AGX1 – Alanine--glyoxylate aminotransferase 1 in Saccharomyces cerevisiae

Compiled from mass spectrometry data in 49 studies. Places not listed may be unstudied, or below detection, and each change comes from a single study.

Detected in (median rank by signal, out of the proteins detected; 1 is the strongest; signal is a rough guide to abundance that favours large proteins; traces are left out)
- colonies: rank 210 of 2500 (1 study)
- meiotic cells: rank 580 of 2600 (1 study)
- cultured cells: rank 680 of 3000 (37 studies, middle half 380 to 1100)

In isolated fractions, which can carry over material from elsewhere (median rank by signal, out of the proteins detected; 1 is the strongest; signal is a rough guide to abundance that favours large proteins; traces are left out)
- cultured cells, mitochondria: rank 180 of 2600 (5 studies, 170 to 460)

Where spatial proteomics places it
- cytosol: yeast cells

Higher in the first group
- stationary phase vs logarithmic phase, both in YPD medium, in Saccharomyces cerevisiae cells: quantified only in YPD stationary (n=2)
- tunicamycin (4 h) vs untreated, in wild-type Saccharomyces cerevisiae cells grown in SCD medium: quantified only in WT tunicamycin 4 h (n=4)
- tunicamycin (4 h) vs untreated, in rpn4 deletion cells, in wild-type Saccharomyces cerevisiae cells grown in SCD medium: 13-fold (n=4)
- two-compartment scale-down system with glucose gradients vs single well-mixed chemostat, in glucose-limited chemostat cultures of Saccharomyces cerevisiae CEN.PK113-7D: 1.6-fold (n=18)
- ubc4 deletion vs wild type, in exponentially growing Saccharomyces cerevisiae W303 cells in YEPD medium at 25 °C: 1.4-fold (n=3)
- 48 h vs 24 h of growth, wild type, in Saccharomyces cerevisiae whole-cell lysates from liquid culture: 6.2-fold (n=4)
- 2 ug/ml tunicamycin (3 h) vs untreated, in whole-cell homogenate of Saccharomyces cerevisiae (strain SSY122) cells grown in SCD medium: quantified only in tunicamycin (n=3)
- oleate vs glucose as carbon source, in whole cells of Saccharomyces cerevisiae strain BY4741: 4.5-fold (n=4)

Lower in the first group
- nitrogen limitation (C/N 30) vs carbon limitation, in Saccharomyces cerevisiae chemostat cultures at dilution rate 0.2 per hour: 2.4-fold (n=2)
- nitrogen limitation (C/N 50) vs carbon limitation, in Saccharomyces cerevisiae chemostat cultures at dilution rate 0.2 per hour: 3.3-fold (n=2)
- nitrogen limitation (C/N 115) vs carbon limitation, in Saccharomyces cerevisiae chemostat cultures at dilution rate 0.2 per hour: 5.2-fold (n=2)
- 2 h recovery vs YPE growth, wild type, in Saccharomyces cerevisiae cells: 2.1-fold (n=3)
- 10 h vs 0 h in sporulation medium, in diploid SK1 budding yeast cells: 1.5-fold (n=3)
- atg13 deletion vs wild type, both under nitrogen starvation, in Saccharomyces cerevisiae W303-derived yeast cells: 23-fold (n=3)
- atg13 pho81 double deletion vs wild type, both under nitrogen starvation, in Saccharomyces cerevisiae W303-derived yeast cells: 8.6-fold (n=3)
- Sam37 S194E,S199E,T201E phosphomimetic mutant vs wild type, both at 37 °C, in mitochondria isolated from Saccharomyces cerevisiae YPH499 cells: 2.1-fold (n=4)
- 37 °C vs 23 °C in wild type, in mitochondria isolated from Saccharomyces cerevisiae YPH499 cells: 2.2-fold (n=4)